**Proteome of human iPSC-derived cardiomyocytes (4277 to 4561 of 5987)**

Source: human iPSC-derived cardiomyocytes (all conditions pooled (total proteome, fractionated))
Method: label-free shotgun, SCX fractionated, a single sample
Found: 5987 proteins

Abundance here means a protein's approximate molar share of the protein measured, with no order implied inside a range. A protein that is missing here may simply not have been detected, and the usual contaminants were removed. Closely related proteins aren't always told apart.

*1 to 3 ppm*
AAR2 Protein AAR2 homolog
ABCA2 ATP-binding cassette sub-family A member 2
ABCB8 Mitochondrial potassium channel ATP-binding subunit
ACACA Acetyl-CoA carboxylase 1
ACYP2 Acylphosphatase-2
ADO 2-aminoethanethiol dioxygenase
AKAP17A A-kinase anchor protein 17A
AKAP9 A-kinase anchor protein 9
ALAD Delta-aminolevulinic acid dehydratase
ALG5 Dolichyl-phosphate beta-glucosyltransferase
ANAPC7 Anaphase-promoting complex subunit 7
ANGPTL3 Angiopoietin-related protein 3
ANKRD17 Ankyrin repeat domain-containing protein 17
AOX1 Aldehyde oxidase
APBB1 Amyloid beta precursor protein binding family B member 1
ARFGAP3 ADP-ribosylation factor GTPase-activating protein 3
ARHGAP23 Rho GTPase-activating protein 23
ARHGAP35 Rho GTPase-activating protein 35
ASCC3 Activating signal cointegrator 1 complex subunit 3
ASNS Asparagine synthetase [glutamine-hydrolyzing]
ATAD2 ATPase family AAA domain-containing protein 2
ATG5 Autophagy protein 5
ATP4A Potassium-transporting ATPase alpha chain 1
ATP6V0A2 V-type proton ATPase 116 kDa subunit a 2
B4GALT1 Beta-1,4-galactosyltransferase 1
BORCS6 BLOC-1-related complex subunit 6
C19orf47 Uncharacterized protein C19orf47
C1GALT1 Glycoprotein-N-acetylgalactosamine 3-beta-galactosyltransferase 1
C4A/C4B Complement C4-A
C6orf47 Uncharacterized protein C6orf47
CAAP1 Caspase activity and apoptosis inhibitor 1
CACNA2D3 Voltage-dependent calcium channel subunit alpha-2/delta-3
CAMLG Guided entry of tail-anchored proteins factor CAMLG
CAMSAP1 Calmodulin-regulated spectrin-associated protein 1
CBS Cystathionine beta-synthase
CCDC171 Coiled-coil domain-containing protein 171
CCDC177 Coiled-coil domain-containing protein 177
CCDC18 Coiled-coil domain-containing protein 18
CCDC33 Coiled-coil domain-containing protein 33
CCDC7 Coiled-coil domain-containing protein 7
CCDC9B Coiled-coil domain-containing protein 9B
CCNK Cyclin-K
CDC40 Pre-mRNA-processing factor 17
CDK5 Cyclin-dependent kinase 5
CDKAL1 Threonylcarbamoyladenosine tRNA methylthiotransferase
CEP97 Centrosomal protein of 97 kDa
CFAP45 Cilia- and flagella-associated protein 45
CHDH Choline dehydrogenase, mitochondrial
CHRM2 Muscarinic acetylcholine receptor M2
CLDND1 Claudin domain-containing protein 1
COASY Bifunctional coenzyme A synthase
COL22A1 Collagen alpha-1(XXII) chain
CPLX3/CPLX4 Complexin-3
CROCC2 Ciliary rootlet coiled-coil protein 2
CTTNBP2NL CTTNBP2 N-terminal-like protein
CUX2 Homeobox protein cut-like 2
CWH43 PGAP2-interacting protein
CYFIP1 Cytoplasmic FMR1-interacting protein 1
CYP20A1 Cytochrome P450 20A1
CYP2C8/CYP2C18 Cytochrome P450 2C8
DAP Death-associated protein 1
DDX20 Probable ATP-dependent RNA helicase DDX20
DDX39A ATP-dependent RNA helicase DDX39A
DGAT1 Diacylglycerol O-acyltransferase 1
DIS3 Exosome complex exonuclease RRP44
DOCK10 Dedicator of cytokinesis protein 10
DOCK6 Dedicator of cytokinesis protein 6
DUS3L tRNA-dihydrouridine(47) synthase [NAD(P)(+)]-like
EEF1AKMT1 EEF1A lysine methyltransferase 1
EFCAB5 EF-hand calcium-binding domain-containing protein 5
EFNB1 Ephrin-B1
EPB41L5 Band 4.1-like protein 5
EPPK1 Epiplakin
ERI1 3'-5' exoribonuclease 1
FAM184B Protein FAM184B
FAM20B Glycosaminoglycan xylosylkinase
FAM47B Protein FAM47B
FARS2 Phenylalanine--tRNA ligase, mitochondrial
FLCN Folliculin
FLYWCH2/FLYWCH1 FLYWCH family member 2
FUNDC1 FUN14 domain-containing protein 1
GALNT17 Polypeptide N-acetylgalactosaminyltransferase 17
GARIN4 Golgi-associated RAB2 interactor protein 4
GATAD2A Transcriptional repressor p66-alpha
GBA2 Non-lysosomal glucosylceramidase
GJA3 Gap junction alpha-3 protein
GK/GK3/GK2 Glycerol kinase
GNL2 Nucleolar GTP-binding protein 2
GOLGA4 Golgin subfamily A member 4
GOLGA5 Golgin subfamily A member 5
GPAT3 Glycerol-3-phosphate acyltransferase 3
GPC3 Glypican-3
GPR179 Probable G-protein coupled receptor 179
GRAMD4 GRAM domain-containing protein 4
GRIK4 Glutamate receptor ionotropic, kainate 4
GTF2E1 General transcription factor IIE subunit 1
GTF3C4 General transcription factor 3C polypeptide 4
GTF3C6 General transcription factor 3C polypeptide 6
HLTF Helicase-like transcription factor
HOXA6 Homeobox protein Hox-A6
HTT Huntingtin
IFT172 Intraflagellar transport protein 172 homolog
IL17REL Interleukin-17 receptor E-like protein
IMPDH1 Inosine-5'-monophosphate dehydrogenase 1
INTS4 Integrator complex subunit 4
IPO8 Importin-8
ISG20L2 Interferon-stimulated 20 kDa exonuclease-like 2
ITGA1 Integrin alpha-1
ITGA3 Integrin alpha-3
ITGA6 Integrin alpha-6
KIAA0319L Dyslexia-associated protein KIAA0319-like protein
LACTBL1 Putative beta-lactamase-like 1
LARP6 La-related protein 6
LPL Lipoprotein lipase
LRRC4B Leucine-rich repeat-containing protein 4B
LRRN4 Leucine-rich repeat neuronal protein 4
LSP1 Lymphocyte-specific protein 1
LTV1 Protein LTV1 homolog
MAD2L1 Mitotic spindle assembly checkpoint protein MAD2A
MAF1 Repressor of RNA polymerase III transcription MAF1 homolog
MAN1C1 Mannosyl-oligosaccharide 1,2-alpha-mannosidase IC
MAOB Amine oxidase [flavin-containing] B
MAP2K6 Dual specificity mitogen-activated protein kinase kinase 6
MAST2 Microtubule-associated serine/threonine-protein kinase 2
MBD1 Methyl-CpG-binding domain protein 1
MBD2 Methyl-CpG-binding domain protein 2
MCMBP Mini-chromosome maintenance complex-binding protein
MCTP1 Multiple C2 and transmembrane domain-containing protein 1
MIA2 Melanoma inhibitory activity protein 2
MKRN1 E3 ubiquitin-protein ligase makorin-1
MLLT1 Protein ENL
MON2 Protein MON2 homolog
MORC3 MORC family CW-type zinc finger protein 3
MPDZ Multiple PDZ domain protein
MRC2 C-type mannose receptor 2
MRPL52 Large ribosomal subunit protein mL52
MSH3 DNA mismatch repair protein Msh3
MYH7B Myosin-7B
MYLIP E3 ubiquitin-protein ligase MYLIP
NAA40 N-alpha-acetyltransferase 40
NCAPG Condensin complex subunit 3
NCDN Neurochondrin
NCKAP5 Nck-associated protein 5
NCS1 Neuronal calcium sensor 1
NEO1 Neogenin
NOC2L Nucleolar complex protein 2 homolog
NOC4L Nucleolar complex protein 4 homolog
NOL11 Nucleolar protein 11
NOP9 Nucleolar protein 9
NRP2 Neuropilin-2
NUDT6 Nucleoside diphosphate-linked moiety X motif 6
NUP188 Nucleoporin NUP188
OARD1 ADP-ribose glycohydrolase OARD1
OTUD4 OTU domain-containing protein 4
OXNAD1 Oxidoreductase NAD-binding domain-containing protein 1
P3H2 Prolyl 3-hydroxylase 2
PARD3 Partitioning defective 3 homolog
PATL1 Protein PAT1 homolog 1
PAXBP1 PAX3- and PAX7-binding protein 1
PCDHGC5 Protocadherin gamma-C5
PEG10 Retrotransposon-derived protein PEG10
PER3 Period circadian protein homolog 3
PGGT1B Geranylgeranyl transferase type-1 subunit beta
PHF2 Lysine-specific demethylase PHF2
PHKB Phosphorylase b kinase regulatory subunit beta
PHKG2 Phosphorylase b kinase gamma catalytic chain, liver/testis isoform
PI4KA Phosphatidylinositol 4-kinase alpha
PIK3R1 Phosphatidylinositol 3-kinase regulatory subunit alpha
PIK3R3 Phosphatidylinositol 3-kinase regulatory subunit gamma
PIR Pirin
PLD1 Phospholipase D1
PLIN2 Perilipin-2
PLXNA2 Plexin-A2
PNO1 RNA-binding protein PNO1
POM121C/POM121 Nuclear envelope pore membrane protein POM 121C
POP4 Ribonuclease P protein subunit p29
POTEF/POTEI POTE ankyrin domain family member F
POU2F1 POU domain, class 2, transcription factor 1
PPHLN1 Periphilin-1
PPL Periplakin
PRCC Proline-rich protein PRCC
PRPSAP1 Phosphoribosyl pyrophosphate synthase-associated protein 1
PRRC2A Protein PRRC2A
PRRC2B Protein PRRC2B
PTCH1 Protein patched homolog 1
RABEP2 Rab GTPase-binding effector protein 2
RAD52 DNA repair protein RAD52 homolog
RADIL Ras-associating and dilute domain-containing protein
RARS2 Probable arginine--tRNA ligase, mitochondrial
RASEF Ras and EF-hand domain-containing protein
RAVER1 Ribonucleoprotein PTB-binding 1
RBBP6 E3 ubiquitin-protein ligase RBBP6
RBM27 RNA-binding protein 27
RCOR1 REST corepressor 1
REV1 DNA repair protein REV1
RFC1 Replication factor C subunit 1
RINT1 RAD50-interacting protein 1
RMDN2 Regulator of microtubule dynamics protein 2
RNF114 E3 ubiquitin-protein ligase RNF114
RNF14 E3 ubiquitin-protein ligase RNF14
RNF25 E3 ubiquitin-protein ligase RNF25
RPP40 Ribonuclease P protein subunit p40
RRP8 Ribosomal RNA-processing protein 8
RSRC1 Serine/Arginine-related protein 53
SCAF11 Protein SCAF11
SCRN3 Secernin-3
SCUBE3/SCUBE2 Signal peptide, CUB and EGF-like domain-containing protein 3
SELENOP Selenoprotein P
SELENOS Selenoprotein S
SENP2 Sentrin-specific protease 2
SLAIN2 SLAIN motif-containing protein 2
SLC12A7 Solute carrier family 12 member 7
SLC27A4 Long-chain fatty acid transport protein 4
SLC30A6 Zinc transporter 6
SLC39A14 Metal cation symporter ZIP14
SPATA13 Spermatogenesis-associated protein 13
SPG21 Maspardin
SPIN2B/SPIN2A Spindlin-2B
SRPX Sushi repeat-containing protein SRPX
STAMBP STAM-binding protein
STARD4 StAR-related lipid transfer protein 4
STIM1 Stromal interaction molecule 1
STK38 Serine/threonine-protein kinase 38
STRBP Spermatid perinuclear RNA-binding protein
STX10 Syntaxin-10
STX1B Syntaxin-1B
STX2 Syntaxin-2
SYNRG Synergin gamma
TACC1 Transforming acidic coiled-coil-containing protein 1
TAF11 Transcription initiation factor TFIID subunit 11
TAF6 Transcription initiation factor TFIID subunit 6
TAOK1 Serine/threonine-protein kinase TAO1
TBC1D10C Carabin
TBC1D5 TBC1 domain family member 5
TBC1D9B TBC1 domain family member 9B
TCF3 Transcription factor E2-alpha
TFIP11 Tuftelin-interacting protein 11
TKFC Triokinase/FMN cyclase
TMEM120A Transmembrane protein 120A
TMEM209 Transmembrane protein 209
TNFAIP3 Tumor necrosis factor alpha-induced protein 3
TNNI3K Serine/threonine-protein kinase TNNI3K
TPMT Thiopurine S-methyltransferase
TRAPPC6B Trafficking protein particle complex subunit 6B
TRIM26 Tripartite motif-containing protein 26
TRIM64B/TRIM64 Tripartite motif-containing protein 64B
TRMT5 tRNA (guanine(37)-N(1))-methyltransferase
TRMT61B tRNA (adenine(58)-N(1))-methyltransferase, mitochondrial
TRPS1 Zinc finger transcription factor Trps1
TRRAP Transformation/transcription domain-associated protein
TSC1 Hamartin
TSC22D3 TSC22 domain family protein 3
TSPAN14 Tetraspanin-14
TWF1 Twinfilin-1
TYRO3 Tyrosine-protein kinase receptor TYRO3
UBE2E1 Ubiquitin-conjugating enzyme E2 E1
UBR1 E3 ubiquitin-protein ligase UBR1
UBR7 Putative E3 ubiquitin-protein ligase UBR7
UCK2/UCK1 Uridine-cytidine kinase 2
UMPS Uridine 5'-monophosphate synthase
USH2A Usherin
USP26 Ubiquitin carboxyl-terminal hydrolase 26
USP47 Ubiquitin carboxyl-terminal hydrolase 47
UTP18 U3 small nucleolar RNA-associated protein 18 homolog
VPS13C Intermembrane lipid transfer protein VPS13C
VPS33B Vacuolar protein sorting-associated protein 33B
VPS53 Vacuolar protein sorting-associated protein 53 homolog
WASHC4 WASH complex subunit 4
WDR12 Ribosome biogenesis protein WDR12
WDR17 WD repeat-containing protein 17
WDR74 WD repeat-containing protein 74
WFDC3 WAP four-disulfide core domain protein 3
WTAP Pre-mRNA-splicing regulator WTAP
XPOT Exportin-T
YTHDC2 3'-5' RNA helicase YTHDC2
ZC2HC1A Zinc finger C2HC domain-containing protein 1A
ZC3H4 Zinc finger CCCH domain-containing protein 4
ZC3H7B Zinc finger CCCH domain-containing protein 7B
ZC3HAV1 Zinc finger CCCH-type antiviral protein 1
ZDHHC1 Palmitoyltransferase ZDHHC1
ZFP37 Zinc finger protein 37 homolog
ZHX2 Zinc fingers and homeoboxes protein 2
ZMYND8 MYND-type zinc finger-containing chromatin reader ZMYND8
ZNF536 Zinc finger protein 536
ZNF787 Zinc finger protein 787